**AMPD1, AMP deaminase in Bos taurus**

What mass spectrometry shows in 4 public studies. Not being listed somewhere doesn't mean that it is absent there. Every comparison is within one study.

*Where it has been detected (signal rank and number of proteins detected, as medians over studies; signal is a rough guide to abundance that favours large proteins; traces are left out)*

  longissimus thoracis muscle	no. 78 of 600 (1 study)
  skeletal muscle	no. 120 of 580 (2 studies, 91 to 140)

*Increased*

  primary bovine myoblast lines derived from skeletal muscle and expanded in culture; conventional differentiation medium vs undifferentiated myoblasts in myoblast medium: 1.6-fold (n=2)